Title: CDP-diacylglycerol--glycerol-3-phosphate 3-phosphatidyltransferase (pgsA), Escherichia coli [P0ABF8]

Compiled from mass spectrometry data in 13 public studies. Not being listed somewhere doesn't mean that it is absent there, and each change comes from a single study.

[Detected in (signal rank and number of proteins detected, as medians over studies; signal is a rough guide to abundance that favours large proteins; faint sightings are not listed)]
- cultured cells [#1200 of 2200 (11 studies, middle half 1000 to 1400)]

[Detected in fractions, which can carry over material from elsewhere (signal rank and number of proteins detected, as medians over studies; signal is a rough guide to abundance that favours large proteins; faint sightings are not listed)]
- cultured cells, membrane vesicles, gradient fraction 4 [#260 of 2000 (1 study)]
- cultured cells, membrane vesicles, gradient fraction 3 [#280 of 1600 (1 study)]
- cultured cells, membrane vesicles, gradient fraction 2 [#210 of 760 (1 study)]
- cultured cells, membrane vesicles, gradient fraction 6 [#430 of 2000 (1 study)]
- cultured cells, membrane vesicles, gradient fraction 5 [#450 of 2000 (1 study)]
- cultured cells, membranes [#590 of 2000 (1 study)]

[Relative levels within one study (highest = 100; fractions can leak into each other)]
- fractions of cultured cells: membrane vesicles, gradient fraction 4 100, membrane vesicles, gradient fraction 3 80, membrane vesicles, gradient fraction 5 56, membrane vesicles, gradient fraction 2 55, down to membrane vesicles, gradient fraction 8 16

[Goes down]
- editing-deficient IleRS vs wild-type IleRS, both with clpB deletion and norvaline added — Escherichia coli K-12 cells — 1.7× (n=4)
- norvaline added vs no addition, editing-deficient IleRS with clpB deletion — Escherichia coli K-12 cells — 1.8× (n=4)
- norvaline added vs no addition, editing-deficient IleRS — Escherichia coli K-12 cells — 1.8× (n=4)
- 5x rnpA49 amplification vs rnpA49 parent, both at 40 C — Escherichia coli K-12 MG1655 cultures — 3.1× (n=2)
- tolC ybjP double deletion vs wild type, stationary phase — Escherichia coli BW25113 cells grown in Mueller Hinton broth, stationary phase — 1.6× (n=3)